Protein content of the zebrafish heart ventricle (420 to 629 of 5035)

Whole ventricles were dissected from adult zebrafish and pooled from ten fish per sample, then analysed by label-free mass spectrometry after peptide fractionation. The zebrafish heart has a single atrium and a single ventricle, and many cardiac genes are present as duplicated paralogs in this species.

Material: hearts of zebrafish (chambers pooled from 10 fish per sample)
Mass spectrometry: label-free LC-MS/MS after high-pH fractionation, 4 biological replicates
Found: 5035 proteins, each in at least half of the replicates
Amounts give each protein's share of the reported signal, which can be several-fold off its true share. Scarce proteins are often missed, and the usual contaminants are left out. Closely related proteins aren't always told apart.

Symbol	Accession	Protein name	Amount (%)
syne2b	ENSDARP00000070004	spectrin repeat containing, nuclear envelope 2b	0.024
gpx1a	ENSDARP00000020656	glutathione peroxidase 1a	0.024
fetub	ENSDARP00000070561	fetuin B	0.024
rpl7a	ENSDARP00000010055	ribosomal protein L7a	0.024
hsc70	ENSDARP00000039324	heat shock cognate 70	0.024
ywhabl	ENSDARP00000058955	tyrosine 3-monooxygenase/tryptophan 5-monooxygenase activation protein, beta polypeptide like	0.024
hsp90b1	ENSDARP00000013441	heat shock protein 90, beta (grp94), member 1	0.024
pfn2l	ENSDARP00000053425	profilin 2 like	0.024
cavin1b	ENSDARP00000076902	polymerase I and transcript release factor b	0.024
ndufb8	ENSDARP00000095947	NADH dehydrogenase (ubiquinone) 1 beta subcomplex, 8	0.023
zgc:123103	ENSDARP00000109508		0.023
cct6a	ENSDARP00000118006	chaperonin containing TCP1, subunit 6A (zeta 1)	0.023
palld	ENSDARP00000124534	palladin, cytoskeletal associated protein	0.023
ddt	ENSDARP00000065771	D-dopachrome tautomerase	0.023
rps16	ENSDARP00000066897	ribosomal protein S16	0.023
rpl4	ENSDARP00000060362	ribosomal protein L4	0.023
si:ch211-270n8.1	ENSDARP00000121591	C-reactive protein, pentraxin-related	0.023
rmdn1	ENSDARP00000101059	regulator of microtubule dynamics 1	0.023
macf1a	ENSDARP00000054273	microtubule-actin crosslinking factor 1	0.023
ywhaz	ENSDARP00000041959	tyrosine 3-monooxygenase/tryptophan 5-monooxygenase activation protein, zeta polypeptide	0.023
c17h14orf159	ENSDARP00000062066	chromosome 14 open reading frame 159	0.023
rpsa	Q803F6	Small ribosomal subunit protein uS2	0.022
fermt2	ENSDARP00000080431	fermitin family homolog 2 (Drosophila)	0.022
aass	ENSDARP00000067993	aminoadipate-semialdehyde synthase	0.022
ndufab1b	ENSDARP00000012558	NADH dehydrogenase (ubiquinone) 1, alpha/beta subcomplex, 1b	0.022
add3a	ENSDARP00000040537	adducin 3 (gamma) a	0.022
eif4a1b	ENSDARP00000018923	eukaryotic translation initiation factor 4A, isoform 1B	0.022
ehd4	ENSDARP00000070953	EH-domain containing 4	0.022
cct8	ENSDARP00000003468	chaperonin containing TCP1, subunit 8 (theta)	0.021
rps9	ENSDARP00000108965	ribosomal protein S9	0.021
adh5	ENSDARP00000099464	alcohol dehydrogenase 5	0.021
NDUFC2	ENSDARP00000110392	NADH dehydrogenase (ubiquinone) 1, subcomplex unknown, 2, 14.5kDa	0.021
mrps36	ENSDARP00000121509	mitochondrial ribosomal protein S36	0.021
cisd1	ENSDARP00000099418	CDGSH iron sulfur domain 1	0.021
aldh2l	ENSDARP00000023429	Uncharacterized protein	0.021
gmpr	ENSDARP00000050129	guanosine monophosphate reductase	0.021
lamb1b	ENSDARP00000066944	laminin, beta 1b	0.021
zgc:112425	ENSDARP00000087500		0.021
camk2d2	ENSDARP00000044895	calcium/calmodulin-dependent protein kinase (CaM kinase) II delta 2	0.021
ywhah	ENSDARP00000008690	tyrosine 3-monooxygenase/tryptophan 5-monooxygenase activation protein, eta polypeptide	0.021
adss2	Q568F6	Adenylosuccinate synthetase isozyme 2	0.021
hspg2	ENSDARP00000100979	heparan sulfate proteoglycan 2	0.021
cst14a.2	ENSDARP00000032643		0.02
psma8	ENSDARP00000006445	proteasome (prosome, macropain) subunit, alpha type, 8	0.02
psma1	ENSDARP00000103895	proteasome (prosome, macropain) subunit, alpha type, 1	0.02
tgm1l1	ENSDARP00000122059	transglutaminase 1 like 1	0.02
lonp1	ENSDARP00000096921	lon peptidase 1, mitochondrial	0.02
aldh2.1	ENSDARP00000012767	aldehyde dehydrogenase 2, tandem duplicate 1	0.02
hmgcl	ENSDARP00000026028	3-hydroxymethyl-3-methylglutaryl-Coenzyme A lyase (hydroxymethylglutaricaciduria)	0.02
si:ch211-103n10.5	ENSDARP00000072101		0.02
apmap	ENSDARP00000004202	adipocyte plasma membrane associated protein	0.02
palm1b	ENSDARP00000108721	paralemmin 1b	0.02
nit2	ENSDARP00000121828	nitrilase family, member 2	0.02
psme1	ENSDARP00000012691	proteasome activator subunit 1	0.02
rpl6	ENSDARP00000091899	ribosomal protein L6	0.02
rps3a	Q6PBY1	Small ribosomal subunit protein eS1	0.02
f8	ENSDARP00000011213	coagulation factor VIII, procoagulant component	0.02
coq9	ENSDARP00000046933	coenzyme Q9 homolog (S. cerevisiae)	0.02
lap3	ENSDARP00000083458	leucine aminopeptidase 3	0.02
si:ch1073-221c23.2	ENSDARP00000118867		0.02
PLIN3	ENSDARP00000109390	perilipin 3	0.02
acsf2	ENSDARP00000081474	acyl-CoA synthetase family member 2	0.02
rap1b	ENSDARP00000114387	RAS related protein 1b	0.02
anxa3b	ENSDARP00000064973	annexin A3b	0.019
slc4a1a	ENSDARP00000110238	solute carrier family 4, anion exchanger, member 1a	0.019
retsat	Q5BLE8	All-trans-retinol 13,14-reductase	0.019
rps2	ENSDARP00000117673	ribosomal protein S2	0.019
clybl	ENSDARP00000042258	citrate lyase beta-like	0.019
ube2na	ENSDARP00000003705	ubiquitin-conjugating enzyme E2Na	0.019
eef1g	Q6PE25	Elongation factor 1-gamma	0.019
zgc:193541	ENSDARP00000126933		0.019
rpl12	ENSDARP00000009096	ribosomal protein L12	0.019
fgg	ENSDARP00000054229	fibrinogen, gamma polypeptide	0.019
ces2	ENSDARP00000090963	carboxylesterase 2 (intestine, liver)	0.019
cct4	ENSDARP00000025466	chaperonin containing TCP1, subunit 4 (delta)	0.019
cyb5r3	ENSDARP00000014732	cytochrome b5 reductase 3	0.019
ppp1cb	ENSDARP00000109442	protein phosphatase 1, catalytic subunit, beta isoform	0.019
ndufb5	ENSDARP00000095073	NADH dehydrogenase (ubiquinone) 1 beta subcomplex 5	0.019
hspa4a	ENSDARP00000026086	heat shock protein 4a	0.019
ywhaqb	ENSDARP00000022550	tyrosine 3-monooxygenase/tryptophan 5-monooxygenase activation protein, theta polypeptide b	0.018
ppp1r12a	ENSDARP00000118021	protein phosphatase 1, regulatory (inhibitor) subunit 12A	0.018
tpd52l2b	ENSDARP00000115511	tumor protein D52-like 2b	0.018
ca6	ENSDARP00000073464	carbonic anhydrase VI	0.018
cct3	ENSDARP00000004738	chaperonin containing TCP1, subunit 3 (gamma)	0.018
vat1	Q8JFV8	Synaptic vesicle membrane protein VAT-1 homolog	0.018
gyg1a	ENSDARP00000011595	glycogenin 1a	0.018
psmc4	ENSDARP00000034904	proteasome (prosome, macropain) 26S subunit, ATPase, 4	0.018
tpt1	ENSDARP00000110449	tumor protein, translationally-controlled 1	0.018
rps19	ENSDARP00000120183	ribosomal protein S19	0.018
psma5	ENSDARP00000009133	proteasome (prosome, macropain) subunit, alpha type,5	0.018
pkmb	ENSDARP00000111539	pyruvate kinase, muscle, b	0.018
samm50l	ENSDARP00000058006	sorting and assembly machinery component 50 homolog, like	0.018
pdlim3b	ENSDARP00000015078	PDZ and LIM domain 3b	0.018
afp4	ENSDARP00000060821		0.018
letm1	Q1LY46	Mitochondrial proton/calcium exchanger protein	0.017
rpl5b	ENSDARP00000106359	ribosomal protein L5b	0.017
cap1	ENSDARP00000020578	Cap1 CAP, adenylate cyclase-associated protein 1	0.017
anp32a	ENSDARP00000097644	acidic (leucine-rich) nuclear phosphoprotein 32 family, member A	0.017
poldip2	ENSDARP00000108680	polymerase (DNA-directed), delta interacting protein 2	0.017
ehd2b	ENSDARP00000059062	EH-domain containing 2	0.017
mao	Q6NSN2	Amine oxidase [flavin-containing]	0.017
eef2l2	ENSDARP00000051080	eukaryotic translation elongation factor 2, like 2	0.017
rpl10a	Q6PC69	Large ribosomal subunit protein uL1	0.017
hmgb1a	ENSDARP00000102600	high-mobility group box 1a	0.017
rab11ba	ENSDARP00000061365	RAB11B, member RAS oncogene family, a	0.017
ablim1b	ENSDARP00000127435	actin binding LIM protein 1b	0.017
anxa5b	ENSDARP00000006207	annexin A5b	0.017
tktb	ENSDARP00000017569	transketolase b	0.017
ran	P79735	GTP-binding nuclear protein Ran	0.016
nipsnap3a	ENSDARP00000110906	nipsnap homolog 3 (C. elegans)	0.016
rplp2	ENSDARP00000025616	ribosomal protein, large P2	0.016
aldh3a2a	ENSDARP00000037108	aldehyde dehydrogenase 3 family, member A2a	0.016
aqp8a.1	ENSDARP00000066381	aquaporin 8a, tandem duplicate 1	0.016
psme2	ENSDARP00000049166	proteasome activator subunit 2	0.016
coq6	F1RAX8	Ubiquinone biosynthesis monooxygenase COQ6, mitochondrial	0.016
setb	ENSDARP00000008085	SET translocation (myeloid leukemia-associated) B	0.016
calr	ENSDARP00000063524	calreticulin	0.016
zgc:113054	ENSDARP00000070003		0.016
c4	ENSDARP00000031658	complement component 4	0.016
hnrnpa1a	ENSDARP00000076883	heterogeneous nuclear ribonucleoprotein A1a	0.016
ppib	ENSDARP00000069300	peptidylprolyl isomerase B (cyclophilin B)	0.016
nid1a	ENSDARP00000090249	nidogen 1a	0.016
cct5	ENSDARP00000066759	chaperonin containing TCP1, subunit 5 (epsilon)	0.016
psma3	ENSDARP00000108560	proteasome (prosome, macropain) subunit, alpha type, 3	0.016
si:dkey-28b4.8	ENSDARP00000118986	si:dkey-28b4.8	0.016
rpl23a	ENSDARP00000006624	ribosomal protein L23a	0.016
atp1b1b	ENSDARP00000115804	ATPase, Na+/K+ transporting, beta 1b polypeptide	0.016
tfr1b	ENSDARP00000025493	transferrin receptor 1b	0.016
vwf	ENSDARP00000101847	von Willebrand factor	0.016
capzb	ENSDARP00000067634	capping protein (actin filament) muscle Z-line, beta	0.016
add1	ENSDARP00000108050	adducin 1 (alpha)	0.016
yars	ENSDARP00000108800	tyrosyl-tRNA synthetase	0.016
rps10	ENSDARP00000045900	ribosomal protein S10	0.016
clic2	ENSDARP00000014010	chloride intracellular channel 2	0.016
hnrnpa0a	ENSDARP00000108912	heterogeneous nuclear ribonucleoprotein A0a	0.016
apool	ENSDARP00000057540	apolipoprotein O-like	0.016
mylk2	ENSDARP00000115941	myosin light chain kinase 2	0.016
pdcd6ip	ENSDARP00000031677	programmed cell death 6 interacting protein	0.016
ilf3b	ENSDARP00000019087	interleukin enhancer binding factor 3b	0.016
tcp1	ENSDARP00000104575	t-complex polypeptide 1	0.015
sult2st1	ENSDARP00000109196	sulfotransferase family 2, cytosolic sulfotransferase 1	0.015
taldo1	ENSDARP00000027115	transaldolase 1	0.015
rpl8	Q6P0V6	Large ribosomal subunit protein uL2	0.015
psma2	ENSDARP00000058679	proteasome (prosome, macropain) subunit, alpha type, 2	0.015
rps7	P62084	Small ribosomal subunit protein eS7	0.015
coq7	ENSDARP00000085142	coenzyme Q7 homolog, ubiquinone (yeast)	0.015
adhfe1	ENSDARP00000098935	alcohol dehydrogenase, iron containing, 1	0.015
pter	ENSDARP00000121623	phosphotriesterase related	0.015
histh1l	ENSDARP00000128271	histone H1 like	0.015
mtx2	ENSDARP00000041857	metaxin 2	0.015
si:dkey-180p18.9	ENSDARP00000067039	si:dkey-180p18.9	0.015
bckdk	ENSDARP00000021993	branched chain alpha-ketoacid dehydrogenase kinase	0.015
atp5if1a	A3KNL5	ATPase inhibitor A, mitochondrial	0.015
pfkla	ENSDARP00000079719	phosphofructokinase, liver	0.015
psmc5	ENSDARP00000096969	proteasome (prosome, macropain) 26S subunit, ATPase, 5	0.015
lgals3a	ENSDARP00000100661	lectin, galactoside-binding, soluble, 3	0.015
cav1	ENSDARP00000061075	caveolin 1	0.015
si:ch1073-159d7.7	ENSDARP00000102672	Uncharacterized protein	0.015
zgc:174259	ENSDARP00000124805		0.015
sh3bgr	ENSDARP00000126846	SH3 domain binding glutamic acid-rich protein	0.015
rbm4.3	ENSDARP00000117497	RNA binding motif protein 4.3	0.015
rpl7	ENSDARP00000018980	ribosomal protein L7	0.015
dhrs1	ENSDARP00000070950	dehydrogenase/reductase (SDR family) member 1	0.015
dars	ENSDARP00000093249	aspartyl-tRNA synthetase	0.015
synm	ENSDARP00000084512	synemin, intermediate filament protein	0.015
fkbp1aa	ENSDARP00000036607	FK506 binding protein 1Aa	0.015
apooa	ENSDARP00000112076	apolipoprotein O, a	0.015
GNB1x	ENSDARP00000112851	guanine nucleotide binding protein (G protein), beta polypeptide 1b	0.015
psmc1a	ENSDARP00000030555	proteasome (prosome, macropain) 26S subunit, ATPase, 1a	0.014
puraa	ENSDARP00000122416	purine-rich element binding protein A	0.014
usp5	ENSDARP00000036699	ubiquitin specific protease 5	0.014
ptgesl	ENSDARP00000111602	prostaglandin E synthase 2-like	0.014
hmgn7	ENSDARP00000113935		0.014
rps4x	Q642H9	Small ribosomal subunit protein eS4	0.014
tfr1a	ENSDARP00000122069	transferrin receptor 1a	0.014
psma6b	ENSDARP00000028134	proteasome (prosome, macropain) subunit, alpha type, 6b	0.014
ENSDARP00000105058	ENSDARP00000105058	septin 2	0.014
glud1a	ENSDARP00000008646	glutamate dehydrogenase 1a	0.014
glrx5	Q6PBM1	Glutaredoxin-related protein 5, mitochondrial	0.014
tceb2	ENSDARP00000114273	transcription elongation factor B (SIII), polypeptide 2 (18kD, elongin B)	0.014
KRT18	ENSDARP00000028970		0.014
acsl1a	ENSDARP00000039916	acyl-CoA synthetase long-chain family member 1a	0.014
SNTA1	ENSDARP00000104940	syntrophin, alpha 1	0.014
iars2	ENSDARP00000064802	isoleucine-tRNA synthetase 2, mitochondrial	0.014
hp1bp3	ENSDARP00000071963	heterochromatin protein 1, binding protein 3	0.014
zgc:65997	ENSDARP00000063952		0.014
rpl13	ENSDARP00000047390	ribosomal protein L13	0.014
psmc2	ENSDARP00000011083	proteasome (prosome, macropain) 26S subunit, ATPase 2	0.014
myhb	ENSDARP00000011269	myosin, heavy chain b	0.014
dhtkd1	ENSDARP00000025776	dehydrogenase E1 and transketolase domain containing 1	0.014
ncl	ENSDARP00000013803	nucleolin	0.014
serpinc1	ENSDARP00000062617	serine (or cysteine) proteinase inhibitor, clade C (antithrombin), member 1	0.014
rpl11	ENSDARP00000063869	ribosomal protein L11	0.014
mustn1b	ENSDARP00000109538	musculoskeletal, embryonic nuclear protein 1 (mustn1), mRNA	0.014
capza1b	ENSDARP00000072971	capping protein (actin filament) muscle Z-line, alpha 1b	0.014
ndufb3	ENSDARP00000119887	NADH dehydrogenase (ubiquinone) 1 beta subcomplex, 3	0.014
rps5	ENSDARP00000063788	ribosomal protein S5	0.014
mpc2	ENSDARP00000031014	mitochondrial pyruvate carrier 2	0.014
c5	ENSDARP00000088095	complement component 5	0.013
cpox	ENSDARP00000083605	coproporphyrinogen oxidase	0.013
cox7a2a	ENSDARP00000069708	cytochrome c oxidase, subunit VIIa 2a	0.013
tomm70a	ENSDARP00000117083	translocase of outer mitochondrial membrane 70 homolog A (yeast)	0.013
sept7b	ENSDARP00000069063	septin 7	0.013
ube2l3a	ENSDARP00000035541	ubiquitin-conjugating enzyme E2L 3a	0.013
hnrnpaba	ENSDARP00000124217	heterogeneous nuclear ribonucleoprotein A/Ba	0.013
anp32e	Q6NUW5	Acidic leucine-rich nuclear phosphoprotein 32 family member E	0.013
apoc2	ENSDARP00000112765	apolipoprotein C-II	0.013
coasy	ENSDARP00000062735	Coenzyme A synthase	0.013
psmc3	ENSDARP00000026554	proteasome (prosome, macropain) 26S subunit, ATPase, 3	0.013
blvrb	ENSDARP00000009817	biliverdin reductase B (flavin reductase (NADPH))	0.013